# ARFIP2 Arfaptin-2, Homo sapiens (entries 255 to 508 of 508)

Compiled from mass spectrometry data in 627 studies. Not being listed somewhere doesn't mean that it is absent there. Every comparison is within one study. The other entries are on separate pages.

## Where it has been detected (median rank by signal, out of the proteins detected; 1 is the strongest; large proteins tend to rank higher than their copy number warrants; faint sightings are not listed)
N/TERT keratinocytes | rank 3000 of 4700 (1 study)
gastric cancer cell lines | rank 3800 of 7500 (1 study)
iPSC-derived midbrain progenitor cells | rank 3600 of 6700 (1 study)
HepG2 cells | rank 3600 of 7000 (16 studies, middle half 3100 to 4400)
cancer-associated fibroblasts | rank 3600 of 6700 (2 studies, 3300 to 3800)
A549 cells (Homo sapiens with Influenza B virus) | rank 3200 of 5300 (1 study)
astrocytes | rank 3300 of 5600 (1 study)
THP-1 cells | rank 3400 of 6000 (7 studies, 1600 to 4200)
COR-L24 cells | rank 4000 of 8500 (1 study)
AC16 cells (Homo sapiens with Severe acute respiratory syndrome coronavirus 2) | rank 2900 of 4400 (1 study)
T-REx-293 cells | rank 4200 of 8900 (1 study)
H1299 cells | rank 3800 of 7500 (2 studies, 3400 to 4300)
iPSC-derived cardiomyocytes | rank 4100 of 8600 (2 studies, 2700 to 5500)
HFFF-TERT fibroblasts (Homo sapiens with human cytomegalovirus) | rank 3400 of 5800 (1 study)
bone marrow plasma cells | rank 3400 of 5900 (1 study)
lung | rank 3800 of 7300 (4 studies, 1300 to 4900)
colon | rank 3000 of 4400 (5 studies, 2700 to 4500)
HFF-1 cells | rank 3800 of 7200 (2 studies, 3000 to 4600)
LX-2 cells | rank 3800 of 7300 (2 studies, 3300 to 4300)
GSC456 glioblastoma stem cells | rank 3700 of 7000 (1 study)
neurons | rank 3400 of 5800 (1 study)
retinal pigment epithelium | rank 3800 of 7100 (1 study)
astrocytes (Homo sapiens with Severe acute respiratory syndrome coronavirus 2) | rank 3400 of 5600 (1 study)
HAP1 cells | rank 3800 of 7200 (8 studies, middle half 2900 to 4400)
K562 cells | rank 3600 of 6200 (13 studies, middle half 3300 to 3900)
blastocyst | rank 3400 of 5800 (1 study)
dermal fibroblasts | rank 3600 of 6200 (4 studies, 2400 to 4400)
medulloblastoma | rank 4100 of 8200 (1 study)
Kasumi-1 cells | rank 3200 of 5000 (2 studies, 2800 to 3700)
THP-1 macrophages | rank 3400 of 5600 (3 studies, 3400 to 3700)
iPSC-derived myoblasts | rank 3400 of 5700 (1 study)
telencephalic organoids | rank 3500 of 5900 (1 study)
renal proximal tubular epithelial cells (Homo sapiens with BK polyomavirus) | rank 3900 of 7500 (1 study)
HL-60 cells | rank 3300 of 5400 (3 studies, 2000 to 3600)
medulloblastoma tumor | rank 4200 of 8300 (1 study)
HK-2 cells (Homo sapiens with Severe acute respiratory syndrome coronavirus 2) | rank 3000 of 4300 (1 study)
EA.hy926 cells | rank 4100 of 7900 (2 studies)
hESC-derived organoids | rank 3900 of 7200 (1 study)
MCF7 and T47D cells | rank 4000 of 7400 (1 study)
adrenal gland | rank 3800 of 6900 (2 studies, 3700 to 4000)
A1847 cells | rank 3100 of 4400 (1 study)
renal proximal tubular epithelial cells | rank 4000 of 7500 (1 study)
mobilized peripheral blood CD34+ cells | rank 4200 of 8300 (1 study)
iPSC-derived retinal pigment epithelium | rank 4000 of 7600 (1 study)
N/TERT-1 keratinocytes | rank 3800 of 6900 (1 study)
SD-1 cells | rank 3500 of 5700 (1 study)
fibroblasts | rank 3900 of 7000 (4 studies, 2700 to 5000)
double-positive cells | rank 3500 of 5800 (1 study)
enteroids | rank 3700 of 6300 (1 study)
astrocytes (Homo sapiens with Human immunodeficiency virus 1 with Severe acute respiratory syndrome coronavirus 2) | rank 3500 of 5600 (1 study)
A549-ACE2 cells (Homo sapiens with Severe acute respiratory syndrome-related coronavirus) | rank 3600 of 5700 (1 study)
pancreatic cancer cells | rank 4000 of 7000 (2 studies, 3700 to 4200)
choroid plexus organoids | rank 3800 of 6300 (1 study)
sperm | rank 3400 of 5000 (1 study)
white matter | rank 3900 of 6900 (1 study)
pancreas | rank 3700 of 6200 (3 studies, 340 to 3800)
MM6 cells | rank 3700 of 5900 (1 study)
SEM cells | rank 4300 of 8100 (1 study)
U251 cells | rank 3800 of 6500 (2 studies, 3600 to 4100)
RC-K8 cells | rank 4200 of 7800 (1 study)
MelJuSo cells | rank 3900 of 6700 (1 study)
MEG-01 cells | rank 4100 of 7300 (2 studies, 4000 to 4300)
TIG-3 cells | rank 3900 of 6700 (1 study)
HEK293T cells (Homo sapiens with Severe acute respiratory syndrome coronavirus 2) | rank 3500 of 5200 (1 study)
Mono-Mac-6 cells | rank 3800 of 6000 (1 study)
cholangiocytes | rank 4200 of 7500 (1 study)
NALM-6 cells | rank 4400 of 8100 (1 study)
AsPC-1 cells | rank 4000 of 6700 (1 study)
Calu-3 cells (Homo sapiens with Severe acute respiratory syndrome coronavirus 2) | rank 4200 of 7400 (4 studies, 2100 to 4800)
HPAF-II cells | rank 3400 of 4900 (1 study)
WM239A cells | rank 4100 of 7200 (1 study)
KG-1a cells | rank 3800 of 6000 (1 study)
embryoid bodies | rank 4200 of 7200 (1 study)
cancer cell lines | rank 4100 of 6900 (2 studies, 3700 to 4500)
KG-1 cells | rank 3800 of 6000 (1 study)
RKO cells | rank 4200 of 7100 (4 studies, 4000 to 4700)
synovial fibroblasts | rank 3800 of 6000 (1 study)
OCI-AML2 cells | rank 3900 of 6100 (1 study)
HFFF-TERT fibroblasts | rank 4100 of 6900 (2 studies, 3700 to 4600)
lung tumor | rank 4100 of 6800 (2 studies, 4000 to 4200)
LGG275 astrocytoma cells | rank 3600 of 5300 (1 study)
leukemic stem/progenitor cells | rank 4400 of 7800 (1 study)
HFFF-TERT fibroblasts (Homo sapiens with Vaccinia virus) | rank 4200 of 6900 (2 studies, 3700 to 4600)
IGROV1 cells | rank 3600 of 5200 (1 study)
LPS141 cells | rank 4100 of 6600 (1 study)
NB4 cells | rank 3900 of 6000 (1 study)
low-grade serous ovarian carcinoma cell lines | rank 3700 of 5500 (1 study)
SW1990 cells | rank 4200 of 7000 (1 study)
SaOS-2 cells | rank 4200 of 7000 (1 study)
ovarian clear cell carcinoma cells | rank 4000 of 6100 (1 study)
SNU-423 cells | rank 4100 of 6600 (1 study)
SKM-1 cells | rank 4000 of 6000 (1 study)
soleus muscle | rank 3900 of 5800 (1 study)
KBM-7 cells | rank 4400 of 7500 (1 study)
ML-2 cells | rank 3900 of 5800 (1 study)
brain microvascular endothelial cells | rank 4200 of 6500 (2 studies, 3300 to 5000)
K029A cells | rank 4200 of 6600 (1 study)
GP2d cells | rank 4100 of 6200 (1 study)
cardiac organoids | rank 4200 of 6600 (1 study)
tumor | rank 4100 of 6200 (1 study)
iPSC-derived neuronal cells | rank 4500 of 7600 (1 study)
microglia | rank 4400 of 7200 (1 study)
valve interstitial cells | rank 4500 of 7600 (1 study)
mesenchymal stem cells | rank 4300 of 6900 (2 studies, 4300 to 4400)
head and neck squamous cell carcinoma tumor | rank 5000 of 9200 (1 study)
MD55A3 cells | rank 4600 of 7700 (1 study)
foreskin fibroblasts | rank 4400 of 7200 (1 study)
T-ALL cells | rank 4500 of 7500 (1 study)
iPSC-derived cardiac cells | rank 4300 of 6800 (1 study)
kidney | rank 4200 of 6400 (1 study)
cultured breast cell line | rank 4400 of 6900 (1 study)
monocyte-derived macrophages | rank 4000 of 5700 (1 study)
OV231 cells | rank 4500 of 7200 (1 study)
neural stem cells | rank 4800 of 8400 (2 studies, 3100 to 6600)
ARPE-19 cells | rank 4300 of 6600 (2 studies, 3200 to 5400)
OCI-Ly1 cells | rank 4700 of 7900 (1 study)
HPAC cells | rank 4200 of 6100 (1 study)
SIG-M5 cells | rank 4100 of 5800 (1 study)
QBI-293 cells | rank 4400 of 7000 (1 study)
MM.1S cells | rank 4500 of 7000 (3 studies, 4100 to 4700)
VL-17A cells | rank 4200 of 6100 (1 study)
CD4+ T cells | rank 4700 of 7700 (2 studies, 4400 to 5100)
MDA-MB-468 cells | rank 4400 of 6700 (3 studies, 2600 to 4600)
Merkel cell carcinoma xenograft tumor (Homo sapiens with Mus musculus) | rank 5600 of 11000 (1 study)
KYSE-270 cells | rank 4900 of 8300 (1 study)
Huh7 cells (Homo sapiens with MERS coronavirus) | rank 4500 of 6900 (1 study)
fibroblasts (Homo sapiens with Murine respirovirus) | rank 4700 of 7300 (1 study)
kidney endothelial cells | rank 5100 of 8500 (1 study)
HMy2.C1R cells | rank 4800 of 7700 (1 study)
iPSC-derived neural cells | rank 5000 of 8300 (1 study)
lung endothelial cells | rank 5100 of 8500 (1 study)
MV4-11 cells | rank 4700 of 7400 (3 studies, 3000 to 4800)
BJ-5ta cells | rank 4400 of 6400 (1 study)
BE(2)-C cells | rank 4800 of 7400 (1 study)
pancreatic neuroendocrine neoplasm | rank 4600 of 7000 (1 study)
CD8+ CAR-T cells | rank 4400 of 6400 (1 study)
Hep3B2.1-7 cells | rank 4500 of 6600 (1 study)
cardiac endothelial cells | rank 5100 of 8400 (1 study)
TEX cells | rank 4600 of 6800 (1 study)
kidney tubulointerstitium | rank 4600 of 6800 (1 study)
peripheral blood mononuclear cells | rank 4600 of 6600 (1 study)
cultured cancer cells | rank 5100 of 8300 (1 study)
brain endothelial cells | rank 5200 of 8500 (1 study)
placenta barrier model | rank 4800 of 7000 (1 study)
ovarian tumor | rank 5000 of 7300 (3 studies, 2900 to 5800)
NCI-H929 cells | rank 5400 of 8500 (1 study)
MEL202 R625G-DEG cells | rank 5300 of 7900 (1 study)
liver endothelial cells | rank 5500 of 8400 (1 study)
aortic endothelial cells | rank 5600 of 8600 (1 study)
endothelial colony forming cells | rank 5600 of 8300 (1 study)
blood outgrowth endothelial cells | rank 5600 of 8300 (1 study)
iPSC-derived macrophages | rank 6100 of 9100 (1 study)
JJN-3 cells | rank 5900 of 8400 (1 study)

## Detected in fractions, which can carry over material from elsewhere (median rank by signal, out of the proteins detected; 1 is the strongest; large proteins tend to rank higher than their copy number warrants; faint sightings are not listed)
cerebral cortex, synaptoneurosomes | rank 1500 of 5400 (1 study)
HEK293T cells, microsomes | rank 1700 of 6400 (1 study)

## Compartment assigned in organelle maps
cytosol (UniProt gives Golgi) | U2OS cells, NCI-H2009 cells, A549 cells
cytosol | SGBS adipocytes, SGBS preadipocytes

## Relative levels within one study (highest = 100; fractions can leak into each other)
autonomic ganglia cancer cell lines 100, upper aerodigestive tract cancer cell lines 71, breast cancer cell lines 68, endometrium cancer cell lines 68, down to biliary tract cancer cell lines 33
SK-BR-3 cells 100, LCC2 cells 68, HCC1187 cells 64, MCF7 cells 35, down to BT-549 cells 29
HCC1419 cells 100, T47D cells 47, MCF7 cells 32, BT-20 cells 32, down to CAL-51 cells 24
MDA-MB-453 cells 100, SUM185PE cells 76, MDA-MB-231 cells 62, HCC1937 cells 53, down to BT-549 cells 43
A375 cells 100, G-361 cells 88, RPMI-7951 cells 43, SK-MEL-3 cells 36, down to SK-MEL-1 cells 19
SU.86.86 cells 100, TT cells 65, COR-L24 cells 46, KYSE-270 cells 22
SK-N-AS cells 100, CAL-33 cells 85, HEK293T cells 76, Jurkat cells 43
HEK293T cells 100, HCT116 cells 86, RPE1 cells 77, U2OS cells 47
HuH-6 cells 100, HLF cells 88, Hep3B cells 85, HLE cells 75, down to PLC/PRF/5 cells 37
Panc 10.05 cells 100, PANC-1 cells 61, AsPC-1 cells 55, HPAC cells 43, down to MIA PaCa-2 cells 24
Huh-6 cells 100, HLF cells 88, Hep3B cells 85, HLE cells 75, down to PLC/PRF/5 cells 37
NIH:OVCAR-3 cells 100, OVSAHO cells 69, CaOV3 cells 46, ES-2 cells 44, down to JHOC-5 cells 23
fractions of HEK293T cells: whole 100, microsomes 76, REEP5-positive ER membrane vesicles 38
fractions of HEK293T cells: whole 100, microsomes 69, SEC61b-positive ER membrane vesicles 41

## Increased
DZNep vs vehicle, SARS-CoV-2 infected — human A549-ACE2 cells — 1.5x (n=4)
EBV infection (2 days) vs uninfected — primary B cells isolated from human peripheral blood and cultured — 1.5x (n=3)
EBV infection (4 days) vs uninfected — primary B cells isolated from human peripheral blood and cultured — 1.8x (n=3)
EBV infection (7 days) vs uninfected — primary B cells isolated from human peripheral blood and cultured — 1.7x (n=3)
EBV infection (14 days) vs uninfected — primary B cells isolated from human peripheral blood and cultured — 1.8x (n=3)
EBV infection (28 days) vs uninfected — primary B cells isolated from human peripheral blood and cultured — 1.6x (n=3)
triple-negative breast tumor vs matched adjacent non-tumor tissue — surgically resected breast tissue from patients with triple-negative breast cancer — 2x (n=9)
BT-549 triple-negative breast cancer cells vs non-tumorigenic MCF-10A cells — human BT-549 breast cancer cells vs human MCF-10A breast epithelial cells — 3.6x (n=9)
SARS-CoV-2 infection (24 h) vs mock — human Calu-3 cells — 1.6x (n=3)
cortical organoids (IDMA medium) vs undifferentiated iPSCs — 10-week cortical organoids differentiated from human induced pluripotent stem cells vs human induced pluripotent stem cells (UCLiOO017-A-1 line) — 1.7x (n=3)
auxin-induced UPF1 depletion (24 h) vs DMSO — human HCT116 cells with auxin-inducible degron-tagged UPF1 — 1.7x (n=4)
YME1L siRNA vs control siRNA, in Tim8b knockout — mitochondria isolated from human HEK293 cells — 2.4x (n=3)
ionizing radiation-induced senescence vs proliferating cells — human hTERT RPE-1 retinal pigment epithelial cells — 1.8x (n=4)
DMAG-17 (3 days) vs untreated — proliferative early-passage human IMR90 lung fibroblasts — 1.5x (n=3)
HSV-1 (MOI 0.1, 5 days) vs mock infection — human iPSC-derived (KOLF2.1J) neurons differentiated for 21 days — 1.6x (n=3)
HSV-1 (MOI 1, 5 days) vs mock infection — human iPSC-derived (KOLF2.1J) neurons differentiated for 21 days — 1.9x (n=3)
day 17 of differentiation vs day 0 iPSCs — human Ff-I01 iPSCs differentiated into hepatocyte-like cells in 2D culture — 2.7x (n=2)
day 21 of differentiation vs day 0 iPSCs — human Ff-I01 iPSCs differentiated into hepatocyte-like cells in 2D culture — 1.8x (n=3)
10 nM R1881 vs ethanol vehicle — human LNCaP cells grown in charcoal-stripped serum medium — 1.8x (n=3)
MDA-MB-231 triple-negative breast cancer cells vs non-tumorigenic MCF-10A cells — human MDA-MB-231 breast cancer cells vs human MCF-10A breast epithelial cells — 14x (n=9)
IGF1 supplementation vs none, day 3 of differentiation — primary human myotubes differentiated in culture from skeletal muscle myoblasts in serum-free medium — 1.5x (n=4)
5 uM brequinar (7 days) vs DMSO — human PaTu-8902 pancreatic cancer cells — 1.5x (n=3)
palbociclib 6 days vs 2 days — human RPE1 cells arrested in G1 with palbociclib — 1.5x (n=3)
enlarged cells vs contact-inhibited cells, both in palbociclib for 6 days — human RPE1 cells arrested in G1 with palbociclib — 1.3x (n=3)
hypoxia vs normoxia, both at pH 6.4 — human SW1222 colorectal cancer cells — 1.8x (n=3)
acidic pH 6.4 vs pH 7.4, both in hypoxia — human SW1222 colorectal cancer cells — 1.7x (n=3)
TBXT-inhibiting DARPin D4 vs control DARPin E3_5, both with IGFBP3 knockout — human UM-Chor1 chordoma cells expressing Cas9 — 1.6x (n=3)
1 nM R1881 for 28 h vs DMSO — human VCaP prostate cancer cells after 2 days in hormone-deprived medium — 1.6x (n=3)
etoposide-resistant WERI-ETOR vs parental WERI-RB1 — human WERI-RB1 retinoblastoma cells — 1.9x (n=5)

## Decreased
prototypic OROV BeAn infection vs mock — brain organoids derived from human induced pluripotent stem cells — 2x (n=3)
development group (neonates and infants) vs children and adults — brain microvessels isolated from post-mortem human cortex — 2.4x (n=10)
embryoid bodies vs iPSCs — embryoid bodies differentiated from human hi12 iPSCs vs human hi12 induced pluripotent stem cells — 1.5x (n=3)
embryoid body differentiation vs undifferentiated stem cells — embryoid bodies differentiated from human H9 embryonic stem cells vs human H9 embryonic stem cells — 1.5x (n=3)
orthochromatic stage vs polychromatophilic stage — FACS-sorted erythroid cells from in vitro differentiation of human CD34+ hematopoietic stem and progenitor cells — 1.6x (n=4)
DMAC1 knockout vs wild type — human HEK293T cells — 1.6x (n=3)
PSTK knockout vs wild type — human HT-1080 cells — 1.9x (n=5)
day 4 vs day 0 of neuronal differentiation — H9 human embryonic stem cells differentiating into induced neurons by NGN2 induction — 1.4x (n=2)
day 6 vs day 0 of neuronal differentiation — H9 human embryonic stem cells differentiating into induced neurons by NGN2 induction — 1.7x (n=2)
day 8 vs day 0 of neuronal differentiation — H9 human embryonic stem cells differentiating into induced neurons by NGN2 induction — 2x (n=2)
day 10 vs day 0 of neuronal differentiation — H9 human embryonic stem cells differentiating into induced neurons by NGN2 induction — 2.1x (n=2); this study has 2 more such comparisons
day 60 vs day 5 of maturation, wild type — human iPSC-derived cardiomyocytes — 3.9x (n=3)
day 3 vs day 0 of doxycycline-induced NGN3 differentiation — human NGN3-inducible iPSC-derived neurons (NGN3m line) differentiated in culture — 1.5x (n=3)
day 5 vs day 0 of doxycycline-induced NGN3 differentiation — human NGN3-inducible iPSC-derived neurons (NGN3m line) differentiated in culture — quantified only in Day 0 (n=3)
day 5 vs day 3 of doxycycline-induced NGN3 differentiation — human NGN3-inducible iPSC-derived neurons (NGN3m line) differentiated in culture — quantified only in Day 3 (n=3)
co-culture with neural progenitor cells vs spheroids alone — human MCF-7 breast cancer cells FACS-sorted from 3D spheroids — 1.3x (n=4)
differentiated vs undifferentiated, wild type — human SH-SY5Y neuroblastoma cells — 1.7x (n=3)
FT671 vs DMSO, undifferentiated — human SH-SY5Y neuroblastoma cells — 1.5x (n=3)
Semliki Forest virus infection vs mock — human THP-1 cells — 2x (n=4)

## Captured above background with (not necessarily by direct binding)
anti-SSBP1 antibody vs control IgG — antibody-guided proximity-labeling pull-downs from human HEK293T cells — quantified only in SSBP1 antibody (n=3)
anti-TOMM20 antibody vs control IgG — antibody-guided proximity-labeling pull-downs from human HEK293T cells — 5.3x (n=3)
N3pSof probe (200 µM) vs DMSO — probe-labelled protein enrichments from human HEK293T cells — 2.3x (n=4)
Flag-UBL3 pull-down vs Flag empty vector — anti-FLAG pull-downs from human MDA-MB-231 cells — quantified only in Flag-UBL3 (n=3)
Flag-UBL3 pull-down vs Flag-UBL3 C113/114A mutant pull-down — anti-FLAG pull-downs from human MDA-MB-231 cells — quantified only in Flag-UBL3 (n=3)
Rab27a-APEX2 pull-down vs NES-APEX2 pull-down — streptavidin pull-downs of biotinylated proteins from human umbilical vein endothelial cells (HUVEC) — 6.3x (n=3)
Rab3b-APEX2 pull-down vs NES-APEX2 pull-down — streptavidin pull-downs of biotinylated proteins from human umbilical vein endothelial cells (HUVEC) — 4.4x (n=3)

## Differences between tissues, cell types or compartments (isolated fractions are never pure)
primary adipocytes vs stromal vascular fraction — Homo sapiens — 5.6x lower (n=7)
isolated cerebral vessels vs bulk cortical tissue — cortical brain tissue of healthy adult humans — 4.1x lower (n=4)
fibroblasts vs iPSCs — Homo sapiens — 1.6x lower (n=3)
foreskin fibroblasts vs H9 embryonic stem cells — Homo sapiens — 1.3x lower (n=3)
microsomes vs cell lysate — human HEK293T cells expressing cleavable epitope-tagged REEP5 — 1.4x lower (n=3)
microsomes vs cell lysate — human HEK293T cells expressing cleavable epitope-tagged SEC61b — 1.5x lower (n=3)
HLE cells vs PH5CH hepatocytes — Homo sapiens — 1.5x higher (n=3)
KURAMOCHI vs OVSAHO cells — Homo sapiens — 2.2x lower (n=6)
KURAMOCHI vs NIHOVCAR3 cells — Homo sapiens — 3.2x lower (n=6)
hSYN1::dTomato+ neurons vs SOX2::EGFP+ progenitors at day 60 — Homo sapiens — 1.4x higher (n=3)
hSYN1::dTomato+ neurons vs SOX2::EGFP+ progenitors at day 90 — Homo sapiens — 1.4x higher (n=3)
fibroblast-like synoviocytes vs mesenchymal stromal cells — Homo sapiens — 2x lower (n=5)

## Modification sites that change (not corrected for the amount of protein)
S260 phosphorylation (P53365): 10% serum (10 min) vs untreated — human BT-474 cells — 3.8x higher (n=4)
S260 phosphorylation (P53365): 10% serum (10 min) vs untreated — human DLD-1 cells — 7.8x higher (n=4)
S260 phosphorylation (P53365): 10% serum (10 min) vs untreated — human HaCaT cells — 24x higher (n=4)
S260 phosphorylation (P53365): 10% serum (10 min) vs untreated — human ML-1 cells — 5.7x higher (n=4)
S72 phosphorylation (P53365): 10% serum (10 min) vs untreated — human cardiac myocytes (HCM) in culture — 7.5x higher (n=4)
S72 phosphorylation (P53365): 10% serum (10 min) vs untreated — human DLD-1 cells — 12x higher (n=4)
S72 phosphorylation (P53365): 10% serum (10 min) vs untreated — human HaCaT cells — 200x higher (n=4)
S72 phosphorylation (P53365): 10% serum (10 min) vs untreated — human HepG2 cells — 3.1x higher (n=4)
S72 phosphorylation (P53365): 10% serum (10 min) vs untreated — human MIA PaCa-2 cells — 2x higher (n=4)
S72 phosphorylation (P53365): 10% serum (10 min) vs untreated — human ML-1 cells — 7.9x higher (n=4)
S72 phosphorylation (P53365): LB-100 (4 µM, 12 h) vs untreated — human SW-480 colorectal adenocarcinoma cells — quantified only in LB-100 (n=4)
S74 phosphorylation (P53365): MRTX1257 (72 h) vs DMSO — human NCI-H358 lung cancer cells — 1.8x lower (n=4)
T11 phosphorylation (P53365): 10% serum (10 min) vs untreated — human DLD-1 cells — 33x higher (n=4)
T188 phosphorylation (P53365): 10% serum (10 min) vs untreated — human ML-1 cells — 14x higher (n=4)
T76 phosphorylation (P53365): cisplatin for 24 h vs untreated, V5 control cells — human OVCAR5 ovarian cancer cells — 3.4x lower (n=4)
T76 phosphorylation (P53365): LB-100 (4 µM, 12 h) vs untreated — human SW-480 colorectal adenocarcinoma cells — 1.8x higher (n=4)